Saccharomyces cerevisiae RAD26, DNA repair and recombination protein RAD26 [P40352]

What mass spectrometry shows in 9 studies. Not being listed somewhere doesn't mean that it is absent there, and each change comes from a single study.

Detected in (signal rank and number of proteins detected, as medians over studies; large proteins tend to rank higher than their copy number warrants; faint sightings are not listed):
cultured cells [#2300 of 3800 (6 studies, 1200 to 2600)]

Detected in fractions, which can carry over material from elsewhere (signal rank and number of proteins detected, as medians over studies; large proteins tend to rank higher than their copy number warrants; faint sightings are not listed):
cultured cells, chromatin [#900 of 4600 (1 study)]

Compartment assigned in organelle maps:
nucleus [yeast cells]

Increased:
8 mM DTT (2 h) vs untreated — whole-cell homogenate of Saccharomyces cerevisiae (strain SSY122) cells grown in SCD medium — quantified only in DTT (n=3)

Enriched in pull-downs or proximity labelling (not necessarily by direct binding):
FLAG-tagged Jlp2 pull-down vs HA-tagged Jlp2 control — anti-FLAG pull-downs from Saccharomyces cerevisiae cells — 6.6x (n=4)

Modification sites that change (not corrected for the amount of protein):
S27 phosphorylation (P40352): nitrogen starvation vs exponential growth, wild type — Saccharomyces cerevisiae wild-type cells grown in synthetic dextrose complete medium — 1.6x lower (n=6)